## Homo sapiens PPAT (Amidophosphoribosyltransferase) (entries 1 to 276 of 829)

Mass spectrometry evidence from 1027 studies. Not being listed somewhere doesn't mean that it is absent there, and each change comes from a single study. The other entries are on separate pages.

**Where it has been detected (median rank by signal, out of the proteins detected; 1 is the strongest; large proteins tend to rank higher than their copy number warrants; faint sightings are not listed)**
GSC456 glioblastoma stem cells  #410 of 7000 (1 study)
LUHMES cells  #430 of 4700 (2 studies, 420 to 440)
H460 cells  #580 of 6500 (1 study)
KM12C cells  #640 of 6800 (1 study)
prostate tumor orthograft (Homo sapiens with Mus musculus)  #430 of 3000 (1 study)
cancer cell lines  #670 of 6900 (2 studies, 370 to 970)
lymphoma cell lines  #780 of 9100 (1 study)
NALM-6 cells  #760 of 8100 (1 study)
pluripotent stem cells  #630 of 5600 (1 study)
KM12SM cells  #710 of 6700 (1 study)
B-ALL cells  #370 of 1800 (1 study)
HEK293 Flp-In cells  #800 of 8400 (1 study)
H441 cells  #790 of 7700 (2 studies, 680 to 900)
oocytes  #390 of 1900 (1 study)
OCI-Ly1 cells  #800 of 7900 (1 study)
OPM-2 cells  #810 of 8100 (1 study)
neural stem cells  #840 of 8400 (2 studies, 690 to 980)
HD-MB03 cells  #620 of 4300 (2 studies, 590 to 650)
H9 embryonic stem cells  #640 of 4600 (1 study)
AML cells  #730 of 6000 (3 studies, 360 to 2400)
A2780 cells  #740 of 6100 (4 studies, 440 to 870)
SU-DIPGXIII cells  #490 of 2600 (1 study)
JeKo-1 cells  #720 of 5500 (1 study)
cultured breast cell line  #810 of 6900 (1 study)
iPSC-derived cardiomyocyte differentiation culture  #640 of 4400 (1 study)
LNCaP cells  #770 of 6000 (7 studies, 540 to 2000)
brain organoids (Homo sapiens with Oropouche virus)  #730 of 5200 (1 study)
trophectoderm-like cells  #940 of 8600 (1 study)
iPSC-derived midbrain progenitor cells  #840 of 6700 (1 study)
LP-1 cells  #920 of 8100 (1 study)
T2 cells  #700 of 4700 (1 study)
embryonic stem cells  #870 of 7100 (6 studies, 270 to 1600)
Flp-In 293 cells  #920 of 7700 (1 study)
HT-29 cells  #920 of 7500 (5 studies, 820 to 1800)
imBMEP-A cells  #630 of 3500 (1 study)
induced pluripotent stem cells  #890 of 7000 (20 studies, middle half 720 to 1000)
SK-N-BE(2) cells (Homo sapiens with Human alphaherpesvirus 3)  #800 of 5600 (1 study)
SK-N-BE(2)-C cells  #740 of 4700 (1 study)
Kasumi-1 cells  #730 of 4500 (3 studies, 400 to 830)
cultured cancer cells  #1000 of 8300 (1 study)
293T cells (Homo sapiens with Severe acute respiratory syndrome coronavirus 2)  #960 of 7600 (1 study)
H1299 cells  #940 of 7300 (3 studies, 750 to 2900)
choroid plexus organoids  #880 of 6300 (1 study)
HAP1 cells  #940 of 7000 (12 studies, middle half 740 to 1100)
LNCaP AI cells  #930 of 6700 (1 study)
MEL202 R625G-DEG cells  #1000 of 7900 (1 study)
HEK293A cells  #760 of 4400 (1 study)
HCT116 cells  #840 of 5300 (33 studies, middle half 680 to 970)
ES-2 cells  #800 of 4800 (1 study)
IGROV1 cells  #830 of 5200 (1 study)
cervical squamous cell carcinoma cells  #920 of 6300 (1 study)
germinal vesicle oocytes  #900 of 6000 (1 study)
T-REx-293 cells  #980 of 7100 (2 studies, 860 to 1100)
PSN1 cells  #1100 of 8900 (1 study)
LS180 cells  #1200 of 11000 (1 study)
SaOS-2 cells  #860 of 5400 (2 studies, 560 to 1200)
SW620 cells  #950 of 6500 (5 studies, 590 to 1600)
MD55A3 cells  #1000 of 7700 (1 study)
HEK293T cells (Homo sapiens with Severe acute respiratory syndrome coronavirus 2)  #860 of 5200 (1 study)
Ramos cells  #810 of 4500 (5 studies, 680 to 860)
SK-N-BE(2) cells  #980 of 6600 (2 studies, 900 to 1100)
SH-SY5Y cells  #1000 of 7300 (14 studies, middle half 900 to 1600)
MO3.13 cells  #690 of 3200 (1 study)
HEK293T cells  #870 of 5100 (48 studies, middle half 650 to 1200)
K562 cells  #950 of 5900 (23 studies, middle half 740 to 1100)
RKO cells  #900 of 5200 (9 studies, middle half 800 to 940)
embryoid bodies  #1100 of 7200 (1 study)
LS1034 cells  #1100 of 7900 (1 study)
SNU-C5 cells (Homo sapiens with Escherichia coli)  #1200 of 9100 (1 study)
KBM-7 cells  #1100 of 7500 (1 study)
EGI-1 cells  #970 of 5800 (1 study)
SiHa cells (Homo sapiens with Human papillomavirus type 16)  #800 of 3900 (1 study)
NT2-D1 cells  #890 of 4800 (1 study)
RC-K8 cells  #1200 of 7800 (1 study)
HEK293 cells  #970 of 5500 (51 studies, middle half 730 to 1300)
2-cell embryo  #1000 of 6100 (1 study)
SK-MEL-2 cells  #1100 of 6600 (1 study)
Hs 578T cells  #970 of 5500 (1 study)
HEL cells  #980 of 5500 (1 study)
lentoid bodies  #1200 of 8700 (1 study)
Panc 10.05 cells  #980 of 5500 (1 study)
iPSC-derived neuronal cells  #1200 of 7600 (1 study)
SNU-C5 cells  #1200 of 8000 (1 study)
Flp-In T-REx 293 cells  #1200 of 8300 (1 study)
CHP-212 cells  #590 of 1900 (1 study)
U1 cells (Homo sapiens with Human immunodeficiency virus 1)  #1100 of 6400 (1 study)
iPS cells  #840 of 3800 (4 studies, 730 to 900)
NIH:OVCAR-3 cells  #960 of 4900 (1 study)
MOLT-4 cells  #1000 of 5600 (2 studies, 890 to 1200)
PeTa cells  #840 of 3700 (1 study)
naive pluripotent stem cells  #910 of 4300 (1 study)
HL-60 cells  #940 of 4600 (6 studies, 420 to 1200)
T-ALL cells  #1200 of 7500 (1 study)
HEL92.1.7 cells  #1100 of 5800 (1 study)
QBI-293 cells  #1200 of 7000 (1 study)
A1847 cells  #940 of 4400 (1 study)
Expi293F cells  #840 of 3400 (1 study)
iPSC-derived retinal pigment epithelium  #1300 of 7600 (1 study)
SET-2 cells  #1100 of 5900 (1 study)
SW480 cells  #1200 of 6700 (8 studies, middle half 820 to 1400)
1321N1 cells  #1500 of 11000 (1 study)
Jurkat cells  #1100 of 5900 (18 studies, middle half 1100 to 1300)
SNU-423 cells  #1200 of 6600 (1 study)
A549 cells (Homo sapiens with Simian adenovirus Y25 with Severe acute respiratory syndrome coronavirus 2)  #1200 of 6400 (1 study)
SKM-1 cells  #1200 of 6000 (1 study)
BE(2)-C cells  #1100 of 5400 (2 studies, 1000 to 1200)
MKL-1 cells (Homo sapiens with Merkel cell polyomavirus)  #950 of 3900 (1 study)
92-1 cells  #830 of 2900 (1 study)
EOL-1 cells  #1200 of 5900 (1 study)
vertebra bone marrow  #1100 of 5400 (1 study)
Hep3B2.1-7 cells  #1200 of 6600 (1 study)
DU145 cells  #1200 of 6200 (2 studies, 1200 to 1300)
osteosarcoma cells  #1300 of 7100 (1 study)
Caco-2 cells  #1100 of 5200 (5 studies, 900 to 2200)
neural stem cell spheroids  #800 of 2600 (1 study)
VL-17A cells  #1200 of 6100 (1 study)
RPMI-8226 cells  #1200 of 6200 (2 studies, 940 to 1500)
T24 cells  #1400 of 7700 (2 studies, 980 to 1800)
MM.1S cells  #1200 of 5600 (8 studies, middle half 920 to 1300)
telencephalic organoids  #1200 of 5900 (1 study)
TEX cells  #1300 of 6800 (1 study)
Merkel cell carcinoma xenograft tumor (Homo sapiens with Mus musculus)  #1600 of 11000 (1 study)
A431 cells  #1200 of 6200 (4 studies, 1100 to 3800)
colon cancer cells  #1200 of 6100 (1 study)
PC-3 and PC-3M cells  #810 of 2600 (1 study)
C1R cells  #750 of 2200 (1 study)
WaGa cells (Homo sapiens with Merkel cell polyomavirus)  #1000 of 4200 (1 study)
cerebral organoids  #1200 of 5400 (9 studies, middle half 920 to 1200)
CD34+ hematopoietic stem/progenitor cells  #1300 of 7000 (1 study)
U251 cells  #1200 of 5400 (3 studies, 920 to 1300)
jejunal enteroids  #1300 of 6700 (1 study)
mammary xenograft tumor (Homo sapiens with Mus musculus)  #1500 of 8100 (1 study)
NCI-H23 cells  #1200 of 5400 (2 studies, 480 to 1900)
U2OS cells  #1100 of 5000 (19 studies, middle half 890 to 1400)
iPSC-derived neurons  #1300 of 6800 (6 studies, 830 to 2200)
IMR-90 cells  #1400 of 7500 (1 study)
KG-1a cells  #1300 of 6000 (1 study)
Ewing sarcoma xenograft tumors (Homo sapiens with Mus musculus)  #1200 of 5600 (1 study)
HUVEC-CS cells  #1300 of 5900 (1 study)
stem cell-derived islets  #1100 of 4700 (1 study)
BT-474 cells  #1300 of 5800 (4 studies, 520 to 2000)
giant cell tumor of bone cells  #1400 of 7000 (1 study)
testis  #1300 of 5700 (1 study)
NCI-H929 cells  #1600 of 8500 (1 study)
U-87 MG cells  #1400 of 7400 (3 studies, 1200 to 1700)
HMy2.C1R cells  #1500 of 7700 (1 study)
stem cell-derived cerebral organoids  #1300 of 5600 (1 study)
DLD-1 cells  #1100 of 4200 (8 studies, middle half 960 to 1300)
293T cells  #1300 of 5400 (2 studies, 940 to 1600)
ChiPS4 cells  #1100 of 3900 (1 study)
HCT-15 cells  #1300 of 5900 (2 studies, 700 to 2000)
ME-1 cells  #1300 of 5800 (1 study)
induced neurons  #1300 of 5900 (5 studies, 1100 to 1800)
umbilical vein endothelial cells  #1300 of 5600 (4 studies, 1000 to 3600)
enteroids  #1400 of 6300 (1 study)
143B cells  #1200 of 4500 (1 study)
iPSC-derived cardiac cells  #1500 of 6800 (1 study)
HepAD38 cells  #1200 of 4400 (1 study)
SW1463 cells  #1600 of 8600 (1 study)
lung adenocarcinoma cells  #1500 of 7100 (2 studies, 620 to 2400)
22Rv1 cells  #1300 of 5100 (9 studies, middle half 800 to 1500)
PLB-985 cells  #1400 of 5900 (1 study)
trophoblast stem cells  #1300 of 5200 (2 studies, 1200 to 1300)
blastocyst  #1400 of 5800 (1 study)
neuroblastoma cells  #940 of 2700 (2 studies, 660 to 1200)
ERα-CALUX cells  #1300 of 4700 (1 study)
cholangiocytes  #1600 of 7500 (1 study)
KURAMOCHI cells  #1300 of 5100 (1 study)
mammary epithelial and breast cancer cell lines  #1200 of 4300 (1 study)
neural progenitor cells  #1600 of 7300 (3 studies, 1500 to 1700)
placenta barrier model  #1500 of 7000 (1 study)
H4 neuroglioma cells  #1100 of 3500 (1 study)
patient-derived tumoroids  #1500 of 6600 (1 study)
MV4-11 cells  #1500 of 6300 (6 studies, 1000 to 2300)
MOLM-13 cells  #1300 of 4800 (4 studies, 870 to 2000)
Caki-1 cells  #980 of 2800 (2 studies, 960 to 1000)
AMO-1 cells  #1200 of 3900 (2 studies, 860 to 1500)
PC-3 cells  #1500 of 6400 (9 studies, middle half 1500 to 1900)
OCI-AML5 cells  #1400 of 5900 (1 study)
LPS141 cells  #1500 of 6600 (1 study)
D283 Med cells  #1800 of 9600 (1 study)
OVSAHO cells  #1300 of 5000 (1 study)
CaOV3 cells  #1300 of 5000 (1 study)
HCCLM3 cells  #1400 of 5800 (1 study)
PL45 cells  #940 of 2500 (1 study)
A375 cells  #1500 of 6000 (12 studies, middle half 1300 to 1800)
MFM223 and MDA-MB-231 cells  #1600 of 6900 (1 study)
granulosa cells  #1400 of 5700 (1 study)
glioma stem cells  #1600 of 7000 (3 studies, 870 to 2200)
naive T cells  #1400 of 5400 (1 study)
A431/CCKBR cells  #1100 of 3500 (1 study)
SW480 and SW620 cells  #1200 of 3700 (1 study)
iPSC-derived astrocytes (Homo sapiens with JC polyomavirus)  #1700 of 7600 (1 study)
OE33 cells  #1400 of 5500 (1 study)
glioblastoma stem cells  #1100 of 3400 (1 study)
Huh7 xenograft tumor (Homo sapiens with Mus musculus)  #1300 of 4400 (1 study)
THP-1 cells  #1500 of 5900 (12 studies, middle half 1300 to 2200)
MM6 cells  #1500 of 5900 (1 study)
SeAx cells  #1200 of 3500 (1 study)
MCF10A cells  #1500 of 6000 (8 studies, middle half 1300 to 2100)
OCI-AML2 cells  #1400 of 5200 (2 studies, 1200 to 1700)
RD cells  #1800 of 7700 (2 studies, 1300 to 2200)
GP2d cells  #1600 of 6200 (1 study)
frontal lobe  #1100 of 3000 (1 study)
LM2 cells  #1700 of 7100 (1 study)
mobilized peripheral blood CD34+ cells  #1800 of 8300 (1 study)
2102Ep cells  #1100 of 3200 (1 study)
brainstem organoids  #1100 of 3000 (1 study)
OECM-1 cells  #1700 of 6700 (1 study)
NCI-H1568 cells  #1700 of 7200 (1 study)
JJN-3 cells  #1900 of 8400 (1 study)
bone marrow plasma cells  #1400 of 4900 (2 studies, 1300 to 1500)
SUIT-2.028 cells  #850 of 1700 (1 study)
HFFF-TERT fibroblasts (Homo sapiens with Human betaherpesvirus 5)  #1800 of 7800 (1 study)
Huh7 cells (Homo sapiens with SARS coronavirus)  #1600 of 6500 (1 study)
SK-MEL-147 cells  #1800 of 8000 (1 study)
HepG2 cells  #1600 of 6000 (20 studies, middle half 1200 to 2000)
AC16 cells  #1700 of 6500 (2 studies, 1200 to 2100)
PL-21 cells  #1600 of 5700 (1 study)
MIA PaCa-2 cells  #1500 of 5200 (11 studies, middle half 1300 to 1600)
C-33 A cells  #760 of 1400 (1 study)
pancreatic stellate cells  #1300 of 4200 (1 study)
lung  #1900 of 8800 (3 studies, 1900 to 4000)
SUP-T1 cells  #1100 of 2700 (2 studies, 860 to 1300)
leukemic stem/progenitor cells  #1800 of 7800 (1 study)
colorectal cancer organoids  #1600 of 6200 (3 studies, 1500 to 1900)
UMRC-2 cells  #1000 of 2400 (1 study)
Huh7 cells  #1800 of 7400 (8 studies, middle half 1500 to 1900)
K029A cells  #1700 of 6600 (1 study)
prostate cancer cells  #1900 of 8400 (2 studies, 910 to 2900)
MOLT-16 cells  #1200 of 3400 (1 study)
Panc-1 cells  #1600 of 5900 (7 studies, 1100 to 2100)
KM12L4a cells  #1600 of 5600 (1 study)
T cells  #1200 of 3500 (6 studies, 900 to 2400)
SCC13 cells  #1400 of 4400 (1 study)
MCF7 and T47D cells  #1800 of 7400 (1 study)
ACHN cells  #1200 of 3400 (1 study)
UT-7 cells  #1600 of 5900 (1 study)
OV81.2 cells  #1800 of 7200 (1 study)
WM239A cells  #1800 of 7200 (1 study)
ECRF24 cells  #1200 of 3300 (1 study)
fibroblasts (Homo sapiens with Murine respirovirus)  #1900 of 7300 (1 study)
N/TERT keratinocytes  #1500 of 4700 (1 study)
PEER cells  #1300 of 3400 (1 study)
HK-2 cells (Homo sapiens with Severe acute respiratory syndrome coronavirus 2)  #1400 of 4300 (1 study)
frontal cortex  #1600 of 5500 (2 studies, 1200 to 2000)
ovarian clear cell carcinoma cells  #1700 of 6100 (1 study)
OVCAR-8 cells  #1700 of 6000 (3 studies, 850 to 1800)
Huh7 cells (Homo sapiens with Severe acute respiratory syndrome coronavirus 2)  #1700 of 5900 (2 studies, 1500 to 1900)
THP-1 macrophages (Homo sapiens with Vaccinia virus)  #1900 of 7200 (1 study)
medulloblastoma  #1900 of 7700 (2 studies, 1400 to 2400)
NCI-H660 cells  #2200 of 9500 (1 study)
peripheral blood leukocytes  #1400 of 4100 (1 study)
Mono-Mac-6 cells  #1700 of 6000 (1 study)
KMS-34 cells  #1500 of 4700 (1 study)
brainstem  #1400 of 4000 (1 study)
HFFF2 cells (Homo sapiens with Human betaherpesvirus 5)  #1900 of 6800 (1 study)
cortical organoids  #1600 of 4900 (4 studies, 1300 to 2600)
low-grade serous ovarian cancer cells  #1300 of 3400 (1 study)
Caco-2 cells (Homo sapiens with Severe acute respiratory syndrome coronavirus 2)  #1600 of 5100 (4 studies, 1100 to 2700)
iPSC-derived cortical neurons  #1700 of 5500 (2 studies, 1100 to 2200)
SW48 cells  #1300 of 3400 (1 study)
A375R cells  #1700 of 5600 (1 study)
SW1990 cells  #1900 of 7000 (1 study)
iPSC-derived cardiomyocytes  #1800 of 6100 (6 studies, 780 to 3200)
iPSC-derived dopaminergic neurons  #2100 of 8800 (1 study)
Huh7 cells (Homo sapiens with MERS coronavirus)  #1900 of 6900 (1 study)
COR-L24 cells  #2100 of 8500 (1 study)
NB4 cells  #1600 of 4900 (2 studies, 1200 to 2000)
CD4+ T cells  #2000 of 7700 (3 studies, 1700 to 2100)
U937 cells  #1700 of 5400 (6 studies, 940 to 2100)
SK-N-SH cells (Homo sapiens with Severe acute respiratory syndrome coronavirus 2)  #1600 of 4600 (1 study)
A549 cells  #1800 of 6500 (24 studies, middle half 1700 to 2100)
HLE-B3 cells  #1600 of 4600 (1 study)
BLM cells  #2000 of 7700 (1 study)
metastatic pancreatic ductal adenocarcinoma tumor  #1900 of 7000 (1 study)